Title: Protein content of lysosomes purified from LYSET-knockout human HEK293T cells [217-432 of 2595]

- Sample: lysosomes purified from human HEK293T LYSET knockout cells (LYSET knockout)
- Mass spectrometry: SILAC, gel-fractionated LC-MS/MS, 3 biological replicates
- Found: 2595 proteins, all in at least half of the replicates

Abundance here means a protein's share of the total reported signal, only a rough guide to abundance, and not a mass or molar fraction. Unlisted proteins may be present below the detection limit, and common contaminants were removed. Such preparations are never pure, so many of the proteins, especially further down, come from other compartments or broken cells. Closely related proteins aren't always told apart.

217. APOE, Apolipoprotein E — 0.098%, annotated in: secreted and extracellular space
218. RAB1A, Ras-related protein Rab-1A — 0.097%, annotated in: Golgi and endoplasmic reticulum
219. ATP2C1, Calcium-transporting ATPase type 2C member 1 — 0.097%, annotated in: Golgi
220. CNNM3, Metal transporter CNNM3 — 0.097%, annotated in: cell membrane
221. STX6, Syntaxin-6 — 0.097%, annotated in: Golgi and recycling endosome membrane
222. GOT2, Aspartate aminotransferase, mitochondrial — 0.096%, annotated in: mitochondrion and cell membrane
223. PRDX4, Peroxiredoxin-4 — 0.096%, annotated in: cytoplasm and endoplasmic reticulum
224. CLCN7, H(+)/Cl(-) exchange transporter 7 — 0.095%, annotated in: lysosome
225. PSAT1, Phosphoserine aminotransferase — 0.095%
226. HYOU1, Hypoxia up-regulated protein 1 — 0.095%, annotated in: endoplasmic reticulum
227. CD47, Leukocyte surface antigen CD47 — 0.095%, annotated in: cell membrane
228. HLA-B, HLA class I histocompatibility antigen, B alpha chain — 0.094%, annotated in: cell membrane and endoplasmic reticulum
229. PTK7, Inactive tyrosine-protein kinase 7 — 0.094%, annotated in: membrane and cell junction
230. SACM1L, Phosphatidylinositol-3-phosphatase SAC1 — 0.094%, annotated in: endoplasmic reticulum and Golgi
231. RAP1B, Ras-related protein Rap-1b — 0.094%, annotated in: cell membrane and cytoplasm
232. HLA-A, HLA class I histocompatibility antigen, A alpha chain — 0.094%, annotated in: cell membrane and endoplasmic reticulum
233. IGF2R, Cation-independent mannose-6-phosphate receptor — 0.094%, annotated in: Golgi and endosome membrane
234. EPHA7, Ephrin type-A receptor 7 — 0.093%, annotated in: cell membrane
235. VAMP2, Vesicle-associated membrane protein 2 — 0.092%, annotated in: cytoplasmic vesicle and secretory vesicle
236. PAICS, Bifunctional phosphoribosylaminoimidazole carboxylase/phosphoribosylaminoimidazole succinocarboxamide synthetase — 0.089%
237. TSG101, Tumor susceptibility gene 101 protein — 0.089%, annotated in: cytoplasm and early endosome membrane
238. LAMTOR2, Ragulator complex protein LAMTOR2 — 0.088%, annotated in: late endosome membrane and lysosome
239. ATP6V1B1, V-type proton ATPase subunit B, kidney isoform — 0.088%, annotated in: apical cell membrane and basolateral cell membrane
240. MARCKSL1, MARCKS-related protein — 0.087%, annotated in: cytoplasm and cytoskeleton
241. BCAP31, B-cell receptor-associated protein 31 — 0.087%, annotated in: endoplasmic reticulum
242. AHCYL1, S-adenosylhomocysteine hydrolase-like protein 1 — 0.087%, annotated in: endoplasmic reticulum and cytoplasm
243. TAGLN2, Transgelin-2 — 0.087%
244. YARS1, Tyrosine--tRNA ligase, cytoplasmic — 0.086%, annotated in: cytoplasm and nucleus
245. EMD, Emerin — 0.086%, annotated in: nucleus
246. CTNNA1, Catenin alpha-1 — 0.086%, annotated in: cytoplasm and cytoskeleton
247. CCPG1, Cell cycle progression protein 1 — 0.085%, annotated in: cytoplasmic granule membrane
248. MYH9, Myosin-9 — 0.084%, annotated in: cytoplasm and cytoskeleton
249. HADHA, Trifunctional enzyme subunit alpha, mitochondrial — 0.084%, annotated in: mitochondrion
250. TXNDC5, Thioredoxin domain-containing protein 5 — 0.084%, annotated in: endoplasmic reticulum
251. MFSD1, Lysosomal dipeptide transporter MFSD1 — 0.083%, annotated in: lysosome
252. GABARAPL2, Gamma-aminobutyric acid receptor-associated protein-like 2 — 0.083%, annotated in: cytoplasmic vesicle and autophagosome
253. THBS1, Thrombospondin-1 — 0.082%, annotated in: secreted and cell surface
254. NAPA, Alpha-soluble NSF attachment protein — 0.081%, annotated in: cell membrane
255. KPNA2, Importin subunit alpha-1 — 0.081%, annotated in: cytoplasm and nucleus
256. GDI2, Rab GDP dissociation inhibitor beta — 0.081%, annotated in: cytoplasm and membrane
257. WBP2, WW domain-binding protein 2 — 0.081%, annotated in: cytoplasm and nucleus
258. ABCB6, ATP-binding cassette sub-family B member 6 — 0.08%, annotated in: cell membrane and mitochondrion
259. CALM1, Calmodulin-1 — 0.08%, annotated in: cytoplasm and cytoskeleton
260. AP2B1, AP-2 complex subunit beta — 0.079%, annotated in: cell membrane and membrane
261. LRP5, Low-density lipoprotein receptor-related protein 5 — 0.079%, annotated in: membrane and endoplasmic reticulum
262. NBR1, Next to BRCA1 gene 1 protein — 0.079%, annotated in: cytoplasm and cytoplasmic vesicle
263. GPS1, COP9 signalosome complex subunit 1 — 0.079%, annotated in: cytoplasm and nucleus
264. OAT, Ornithine aminotransferase, mitochondrial — 0.078%, annotated in: mitochondrion
265. SPNS1, Protein spinster homolog 1 — 0.078%, annotated in: lysosome and mitochondrion
266. MFAP3, Microfibril-associated glycoprotein 3 — 0.078%, annotated in: cell membrane
267. GGH, Gamma-glutamyl hydrolase — 0.077%, annotated in: secreted and extracellular space
268. ACLY, ATP-citrate synthase — 0.077%, annotated in: cytoplasm and cytosol
269. SLC6A15, Sodium-dependent neutral amino acid transporter B(0)AT2 — 0.077%, annotated in: membrane
270. GOSR1, Golgi SNAP receptor complex member 1 — 0.077%, annotated in: Golgi
271. SLC7A11, Cystine/glutamate transporter — 0.077%, annotated in: cell membrane and cell projection
272. TM9SF2, Transmembrane 9 superfamily member 2 — 0.077%, annotated in: endosome membrane and Golgi
273. STX3, Syntaxin-3 — 0.077%, annotated in: apical cell membrane and nucleus
274. CLTC, Clathrin heavy chain 1 — 0.076%, annotated in: cytoplasmic vesicle membrane and membrane
275. ADAM10, Disintegrin and metalloproteinase domain-containing protein 10 — 0.076%, annotated in: cell membrane and Golgi
276. EPHA4, Ephrin type-A receptor 4 — 0.076%, annotated in: cell membrane and cell projection
277. SYNGR2, Synaptogyrin-2 — 0.076%, annotated in: cytoplasmic vesicle membrane and cytoplasmic vesicle
278. TTYH3, Protein tweety homolog 3 — 0.076%, annotated in: cell membrane
279. RAB4A, Ras-related protein Rab-4A — 0.076%, annotated in: membrane and cytoplasm
280. NAP1L1, Nucleosome assembly protein 1-like 1 — 0.075%, annotated in: nucleus and melanosome
281. RAB11A, Ras-related protein Rab-11A — 0.075%, seen in 2 of 3, annotated in: cell membrane and endosome membrane
282. VIM, Vimentin — 0.075%, annotated in: cytoplasm and cytoskeleton
283. RAB10, Ras-related protein Rab-10 — 0.075%, annotated in: cytoplasmic vesicle membrane and Golgi
284. ABCA3, Phospholipid-transporting ATPase ABCA3 — 0.075%, annotated in: endosome and multivesicular body membrane
285. SLC4A2, Anion exchange protein 2 — 0.074%, annotated in: apical cell membrane and basolateral cell membrane
286. TPI1, Triosephosphate isomerase — 0.074%, annotated in: cytoplasm
287. EPHX1, Epoxide hydrolase 1 — 0.074%, annotated in: microsome membrane and endoplasmic reticulum
288. ATP1B1, Sodium/potassium-transporting ATPase subunit beta-1 — 0.074%, annotated in: cell membrane and apical cell membrane
289. PFN1, Profilin-1 — 0.074%, annotated in: cytoplasm and cytoskeleton
290. ST13, Hsc70-interacting protein — 0.073%, annotated in: cytoplasm
291. VPS35, Vacuolar protein sorting-associated protein 35 — 0.072%, annotated in: cytoplasm and membrane
292. IL6ST, Interleukin-6 receptor subunit beta — 0.072%, annotated in: cell membrane and secreted
293. LSS, Lanosterol synthase — 0.072%, annotated in: endoplasmic reticulum
294. NME1, Nucleoside diphosphate kinase A — 0.072%, annotated in: cytoplasm and nucleus
295. MARCKS, Myristoylated alanine-rich C-kinase substrate — 0.071%, annotated in: cell membrane and cytoplasm
296. YWHAB, 14-3-3 protein beta/alpha — 0.071%, annotated in: cytoplasm and melanosome
297. KCT2, Keratinocyte-associated transmembrane protein 2 — 0.07%, annotated in: membrane
298. ROBO1, Roundabout homolog 1 — 0.07%, annotated in: cell membrane and cell projection
299. STOML2, Stomatin-like protein 2, mitochondrial — 0.069%, annotated in: cell membrane and mitochondrion
300. MFGE8, Lactadherin — 0.069%, annotated in: membrane and secreted
301. SPTLC1, Serine palmitoyltransferase 1 — 0.069%, annotated in: endoplasmic reticulum
302. LMAN2, Vesicular integral-membrane protein VIP36 — 0.068%, annotated in: endoplasmic reticulum and Golgi
303. RCN2, Reticulocalbin-2 — 0.068%, annotated in: endoplasmic reticulum
304. ZDHHC9, Palmitoyltransferase ZDHHC9 — 0.068%, annotated in: endoplasmic reticulum and Golgi
305. NSDHL, Sterol-4-alpha-carboxylate 3-dehydrogenase, decarboxylating — 0.067%, annotated in: endoplasmic reticulum and lipid droplet
306. GOLGA7, Golgin subfamily A member 7 — 0.067%, annotated in: Golgi
307. DDX3X, ATP-dependent RNA helicase DDX3X — 0.067%, annotated in: cell membrane and nucleus
308. SHMT2, Serine hydroxymethyltransferase, mitochondrial — 0.067%, annotated in: mitochondrion and cytoplasm
309. SLC7A2, Cationic amino acid transporter 2 — 0.066%, annotated in: cell membrane
310. TXN, Thioredoxin — 0.066%, annotated in: nucleus and cytoplasm
311. ERLIN2, Erlin-2 — 0.066%, annotated in: endoplasmic reticulum
312. KIDINS220, Kinase D-interacting substrate of 220 kDa — 0.066%, annotated in: membrane and late endosome
313. RAB13, Ras-related protein Rab-13 — 0.066%, annotated in: cell membrane and cytoplasmic vesicle membrane
314. RAB11B, Ras-related protein Rab-11B — 0.065%, seen in 2 of 3, annotated in: recycling endosome membrane and cytoplasmic vesicle
315. C1QBP, Complement component 1 Q subcomponent-binding protein, mitochondrial — 0.065%, annotated in: mitochondrion and nucleus
316. GJA1, Gap junction alpha-1 protein — 0.064%, annotated in: cell membrane and cell junction
317. TMEM165, Putative divalent cation/proton antiporter TMEM165 — 0.064%, annotated in: Golgi
318. STK11IP, Serine/threonine-protein kinase 11-interacting protein — 0.064%, annotated in: cytoplasm
319. LRPPRC, Leucine-rich PPR motif-containing protein, mitochondrial — 0.064%, annotated in: mitochondrion and nucleus
320. UBE2V1, Ubiquitin-conjugating enzyme E2 variant 1 — 0.064%, annotated in: nucleus
321. PCBP1, Poly(rC)-binding protein 1 — 0.064%, annotated in: nucleus and cytoplasm
322. GNB1, Guanine nucleotide-binding protein G(I)/G(S)/G(T) subunit beta-1 — 0.064%
323. LRP10, Low-density lipoprotein receptor-related protein 10 — 0.064%, annotated in: membrane and coated pit
324. SYPL1, Synaptophysin-like protein 1 — 0.063%, annotated in: cytoplasmic vesicle membrane and melanosome
325. RHOB, Rho-related GTP-binding protein RhoB — 0.063%, annotated in: late endosome membrane and cell membrane
326. NPC1, NPC intracellular cholesterol transporter 1 — 0.063%, annotated in: late endosome membrane and lysosome
327. ARF3, ADP-ribosylation factor 3 — 0.063%, annotated in: Golgi and cytoplasm
328. PI4K2B, Phosphatidylinositol 4-kinase type 2-beta — 0.062%, annotated in: cytoplasm and cytosol
329. ATP6V0A2, V-type proton ATPase 116 kDa subunit a 2 — 0.062%, annotated in: cell membrane and endosome membrane
330. AP2A2, AP-2 complex subunit alpha-2 — 0.062%, annotated in: cell membrane and membrane
331. GINM1, Glycoprotein integral membrane protein 1 — 0.062%, annotated in: membrane
332. STXBP1, Syntaxin-binding protein 1 — 0.062%, annotated in: cytoplasm and cytosol
333. PRKACA, cAMP-dependent protein kinase catalytic subunit alpha — 0.061%, annotated in: cytoplasm and cell membrane
334. TMX1, Thioredoxin-related transmembrane protein 1 — 0.061%, annotated in: endoplasmic reticulum and mitochondrion
335. LRRC59, Leucine-rich repeat-containing protein 59 — 0.061%, annotated in: microsome membrane and endoplasmic reticulum
336. RAP2A, Ras-related protein Rap-2a — 0.061%, annotated in: midbody and cell projection
337. VAT1, Synaptic vesicle membrane protein VAT-1 homolog — 0.06%, annotated in: cytoplasm and mitochondrion
338. RNF130, E3 ubiquitin-protein ligase RNF130 — 0.06%, annotated in: membrane and cytoplasm
339. PSEN1, Presenilin-1 — 0.06%, annotated in: endoplasmic reticulum and Golgi
340. CCZ1, Vacuolar fusion protein CCZ1 homolog — 0.06%, annotated in: lysosome
341. RAB35, Ras-related protein Rab-35 — 0.059%, annotated in: cell membrane and membrane
342. UNC5B, Netrin receptor UNC5B — 0.059%, annotated in: cell membrane and membrane raft
343. ALDH18A1, Delta-1-pyrroline-5-carboxylate synthase — 0.059%, annotated in: mitochondrion
344. ZDHHC20, Palmitoyltransferase ZDHHC20 — 0.059%, annotated in: Golgi and cell membrane
345. FDFT1, Squalene synthase — 0.059%, annotated in: endoplasmic reticulum
346. RPLP2, Large ribosomal subunit protein P2 — 0.059%
347. ATP6V0C, V-type proton ATPase 16 kDa proteolipid subunit c — 0.059%, annotated in: cytoplasmic vesicle and clathrin-coated vesicle membrane
348. HSD17B4, Peroxisomal multifunctional enzyme type 2 — 0.058%, annotated in: peroxisome
349. PPP2R1A, Serine/threonine-protein phosphatase 2A 65 kDa regulatory subunit A alpha isoform — 0.058%, annotated in: cytoplasm and nucleus
350. RAB6A, Ras-related protein Rab-6A — 0.058%, annotated in: Golgi and cytoplasmic vesicle
351. STEAP3, Metalloreductase STEAP3 — 0.058%, annotated in: endosome membrane
352. RMC1, Regulator of MON1-CCZ1 complex — 0.058%, annotated in: lysosome and late endosome membrane
353. RANGAP1, Ran GTPase-activating protein 1 — 0.058%, annotated in: cytoplasm and nucleus
354. ATP6V1D, V-type proton ATPase subunit D — 0.058%, annotated in: membrane and cytoplasmic vesicle
355. ZDHHC13, Palmitoyltransferase ZDHHC13 — 0.057%, annotated in: Golgi and cytoplasmic vesicle membrane
356. ACAT1, Acetyl-CoA acetyltransferase, mitochondrial — 0.057%, annotated in: mitochondrion
357. HEXB, Beta-hexosaminidase subunit beta — 0.057%, annotated in: lysosome and cytoplasmic vesicle
358. ATP5F1C, ATP synthase F(1) complex subunit gamma, mitochondrial — 0.056%, annotated in: mitochondrion
359. NDRG3, Protein NDRG3 — 0.056%
360. CYB5R3, NADH-cytochrome b5 reductase 3 — 0.056%, annotated in: endoplasmic reticulum and mitochondrion
361. NDRG1, Protein NDRG1 — 0.056%, annotated in: cytoplasm and cytosol
362. STX8, Syntaxin-8 — 0.056%, annotated in: membrane
363. ANXA5, Annexin A5 — 0.056%
364. LBR, Delta(14)-sterol reductase LBR — 0.056%, annotated in: nucleus and endoplasmic reticulum
365. PTPRS, Receptor-type tyrosine-protein phosphatase S — 0.056%, annotated in: cell membrane and cell projection
366. RAB2A, Ras-related protein Rab-2A — 0.056%, annotated in: endoplasmic reticulum and melanosome
367. JAM3, Junctional adhesion molecule C — 0.055%, annotated in: cell membrane and cell junction
368. GNA13, Guanine nucleotide-binding protein subunit alpha-13 — 0.055%, annotated in: cell membrane and melanosome
369. GARS1, Glycine--tRNA ligase — 0.055%, annotated in: cytoplasm and cell projection
370. UBA1, Ubiquitin-like modifier-activating enzyme 1 — 0.055%, annotated in: cytoplasm and mitochondrion
371. CHMP4B, Charged multivesicular body protein 4b — 0.055%, annotated in: cytoplasm and cytosol
372. VANGL1, Vang-like protein 1 — 0.055%, annotated in: cell membrane
373. GOLM1, Golgi membrane protein 1 — 0.054%, annotated in: Golgi
374. RPSA, Small ribosomal subunit protein uS2 — 0.054%, annotated in: cell membrane and cytoplasm
375. RPLP0, Large ribosomal subunit protein uL10 — 0.054%, annotated in: nucleus and cytoplasm
376. VAPB, Vesicle-associated membrane protein-associated protein B/C — 0.054%, annotated in: endoplasmic reticulum
377. SEC22B, Vesicle-trafficking protein SEC22b — 0.054%, annotated in: endoplasmic reticulum and Golgi
378. RAB3D, Ras-related protein Rab-3D — 0.053%, annotated in: cell membrane
379. CPD, Carboxypeptidase D — 0.053%, annotated in: cell membrane
380. PRDX3, Thioredoxin-dependent peroxide reductase, mitochondrial — 0.053%, annotated in: mitochondrion and cytoplasm
381. RUVBL2, RuvB-like 2 — 0.053%, annotated in: nucleus and nucleoplasm
382. DNAJC7, DnaJ homolog subfamily C member 7 — 0.053%, annotated in: cytoplasm and nucleus
383. TUBB4B, Tubulin beta-4B chain — 0.053%, annotated in: cytoplasm and cytoskeleton
384. SLC38A1, Sodium-coupled neutral amino acid symporter 1 — 0.053%, annotated in: cell membrane
385. LAMTOR3, Ragulator complex protein LAMTOR3 — 0.053%, annotated in: late endosome membrane
386. STX4, Syntaxin-4 — 0.053%, annotated in: cell membrane and cell projection
387. HM13, Signal peptide peptidase — 0.053%, annotated in: endoplasmic reticulum and membrane
388. NUDC, Nuclear migration protein nudC — 0.053%, annotated in: cytoplasm and cytoskeleton
389. CS, Citrate synthase, mitochondrial — 0.052%, annotated in: mitochondrion
390. DNAJC5, DnaJ homolog subfamily C member 5 — 0.052%, annotated in: cytoplasm and cytosol
391. STIP1, Stress-induced-phosphoprotein 1 — 0.052%, annotated in: cytoplasm and nucleus
392. SLC25A3, Solute carrier family 25 member 3 — 0.051%, annotated in: mitochondrion
393. FLNA, Filamin-A — 0.051%, annotated in: cytoplasm and cell cortex
394. NSF, Vesicle-fusing ATPase — 0.051%, annotated in: cytoplasm
395. CSNK1D, Casein kinase I isoform delta — 0.051%, annotated in: cytoplasm and nucleus
396. MYH10, Myosin-10 — 0.051%, annotated in: cell projection and lamellipodium
397. TSPAN6, Tetraspanin-6 — 0.051%, annotated in: membrane
398. IPO5, Importin-5 — 0.051%, annotated in: cytoplasm and nucleus
399. STXBP3, Syntaxin-binding protein 3 — 0.051%, annotated in: cytoplasm and cytosol
400. DNAJB11, DnaJ homolog subfamily B member 11 — 0.051%, annotated in: endoplasmic reticulum
401. CSNK1G2, Casein kinase I isoform gamma-2 — 0.05%, annotated in: cytoplasm and cell cortex
402. BORCS5, BLOC-1-related complex subunit 5 — 0.05%, annotated in: lysosome
403. AP1G1, AP-1 complex subunit gamma-1 — 0.05%, annotated in: Golgi and cytoplasmic vesicle
404. RANBP1, Ran-specific GTPase-activating protein — 0.05%
405. ATP6V1G1, V-type proton ATPase subunit G 1 — 0.05%, annotated in: apical cell membrane
406. B4GAT1, Beta-1,4-glucuronyltransferase 1 — 0.049%, annotated in: Golgi
407. TOM1, Target of Myb1 membrane trafficking protein — 0.049%, annotated in: cytoplasm and endosome membrane
408. CDH2, Cadherin-2 — 0.049%, annotated in: cell membrane and sarcolemma
409. BMPR1A, Bone morphogenetic protein receptor type-1A — 0.049%, annotated in: cell membrane and cell surface
410. MAP1LC3B, Microtubule-associated protein 1 light chain 3 beta — 0.049%, annotated in: cytoplasmic vesicle and autophagosome membrane
411. GNAQ, Guanine nucleotide-binding protein G(q) subunit alpha — 0.049%, annotated in: cell membrane and Golgi
412. PLSCR1, Phospholipid scramblase 1 — 0.048%, annotated in: cell membrane and nucleus
413. SLC29A1, Equilibrative nucleoside transporter 1 — 0.048%, annotated in: basolateral cell membrane and apical cell membrane
414. AP1M1, AP-1 complex subunit mu-1 — 0.048%, annotated in: Golgi and cytoplasmic vesicle
415. BORCS6, BLOC-1-related complex subunit 6 — 0.048%, annotated in: lysosome
416. SLC44A1, Choline transporter-like protein 1 — 0.048%, annotated in: cell membrane and mitochondrion
417. HSD17B12, Very-long-chain 3-oxoacyl-CoA reductase — 0.048%, annotated in: endoplasmic reticulum
418. HACD3, Very-long-chain (3R)-3-hydroxyacyl-CoA dehydratase 3 — 0.048%, annotated in: endoplasmic reticulum
419. PLXNA1, Plexin-A1 — 0.047%, annotated in: cell membrane
420. VDAC3, Non-selective voltage-gated ion channel VDAC3 — 0.047%, annotated in: mitochondrion and membrane
421. TMED10, Transmembrane emp24 domain-containing protein 10 — 0.047%, annotated in: endoplasmic reticulum and Golgi
422. HMOX2, Heme oxygenase 2 — 0.047%, annotated in: microsome membrane and endoplasmic reticulum
423. ECE1, Endothelin-converting enzyme 1 — 0.047%, annotated in: cell membrane
424. TM7SF3, Transmembrane 7 superfamily member 3 — 0.047%, annotated in: cell membrane
425. FAM234B, Protein FAM234B — 0.047%, annotated in: membrane and Golgi
426. GABARAP, Gamma-aminobutyric acid receptor-associated protein — 0.047%, seen in 2 of 3, annotated in: cytoplasmic vesicle and autophagosome membrane
427. GNG12, Guanine nucleotide-binding protein G(I)/G(S)/G(O) subunit gamma-12 — 0.047%, annotated in: cell membrane
428. RRAS2, Ras-related protein R-Ras2 — 0.047%, annotated in: cell membrane and Golgi
429. LRIG1, Leucine-rich repeats and immunoglobulin-like domains protein 1 — 0.046%, annotated in: cell membrane
430. IQGAP1, Ras GTPase-activating-like protein IQGAP1 — 0.046%, annotated in: cell membrane and nucleus
431. UBA52, Ubiquitin-60S ribosomal protein L40 — 0.046%
432. GRK6, G protein-coupled receptor kinase 6 — 0.046%, annotated in: membrane